**SMD3A – Small nuclear ribonucleoprotein SmD3a in Arabidopsis thaliana**

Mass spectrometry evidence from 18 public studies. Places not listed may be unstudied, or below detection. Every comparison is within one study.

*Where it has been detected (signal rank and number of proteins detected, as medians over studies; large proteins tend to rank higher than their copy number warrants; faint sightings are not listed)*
root [no. 1700 of 6600 (3 studies, 920 to 2500)]
cell suspension culture [no. 2300 of 4800 (1 study)]
seedling [no. 3100 of 6200 (4 studies, 1100 to 4000)]
whole plant [no. 3400 of 7700 (2 studies, 3200 to 3700)]
leaf [no. 2600 of 4300 (1 study)]
shoot [no. 3200 of 5300 (2 studies, 2800 to 3600)]
seed [no. 4100 of 7800 (1 study)]

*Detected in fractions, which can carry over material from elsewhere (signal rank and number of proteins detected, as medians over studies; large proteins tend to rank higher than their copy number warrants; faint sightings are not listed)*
inflorescence, nuclei-enriched extract [no. 540 of 3200 (1 study)]
cell suspension culture, soluble fraction [no. 1300 of 6000 (1 study)]

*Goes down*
whole seedlings of Arabidopsis thaliana Col-0 grown 3 days in the dark; 72 h white light vs 0 h (etiolated): 3.7x (n=3)
whole seedlings of Arabidopsis thaliana Col-0 grown 3 days in the dark; 96 h white light vs 0 h (etiolated): 5.7x (n=3)
Arabidopsis thaliana Col-0 plants; carbon starvation vs control with carbon: 2.7x (n=4)
Arabidopsis thaliana plants; carbon starvation vs control with carbon, in atg5 knockout: 1.9x (n=4)
Arabidopsis thaliana plants; nitrogen starvation vs control with nitrogen, in atg5 knockout: 1.6x (n=4)
Arabidopsis thaliana plants; carbon starvation vs control with carbon, in atg7 knockout: 1.8x (n=4)
Arabidopsis thaliana plants; carbon starvation vs control with carbon, in atg8 nine-gene mutant: 3.8x (n=4)

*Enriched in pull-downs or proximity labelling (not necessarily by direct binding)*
anti-GFP pull-downs from leaves of adult Arabidopsis thaliana plants inoculated with Pseudomonas syringae pv. tomato DC3000 hrcC-; YFP-RH3 pull-down vs untransformed control, Pst DC3000 hrcC- inoculated: quantified only in RH3 hrcC- (n=3)
anti-GFP pull-downs from leaves of adult Arabidopsis thaliana plants inoculated with Pseudomonas syringae pv. tomato DC3000 (HopZ1a); YFP-RH3 pull-down vs untransformed control, Pst DC3000 (HopZ1a) inoculated: quantified only in RH3 HopZ1a (n=3)
streptavidin pull-downs from biotin-treated 7-day-old Arabidopsis thaliana seedlings; GBPL3-TurboID-3HA pull-down vs wild-type control pull-down: 3.1x (n=2)
streptavidin pull-downs from 10-day-old Arabidopsis thaliana seedlings; ACINUS-TurboID vs TurboID-YFP control: 10x (n=3)